== Compounds identified in brewed white tea (Camellia sinensis) ==

White tea is made from young Camellia sinensis buds and leaves that are only withered and dried, with minimal processing and oxidation. Infusions brewed from 30 seconds to 4 hours were extracted in ethanol and analysed by reversed-phase LC-MS/MS in positive ion mode. Compounds were named by matching fragment spectra against libraries, with brands and brewing times pooled.

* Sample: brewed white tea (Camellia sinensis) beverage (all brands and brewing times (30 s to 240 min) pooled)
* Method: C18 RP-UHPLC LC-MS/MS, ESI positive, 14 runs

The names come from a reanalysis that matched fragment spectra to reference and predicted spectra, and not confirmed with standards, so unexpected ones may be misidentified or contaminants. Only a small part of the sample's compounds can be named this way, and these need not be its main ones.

* Epigallocatechin  found in 11 of 14 runs
* Phenylalanine  found in 8 of 14 runs
* Tryptophan  found in 7 of 14 runs
* Theobromine  found in 5 of 14 runs

The catechin epigallocatechin is matched in most runs, together with phenylalanine, tryptophan and the purine alkaloid theobromine. These are typical water-soluble constituents of lightly processed tea leaves.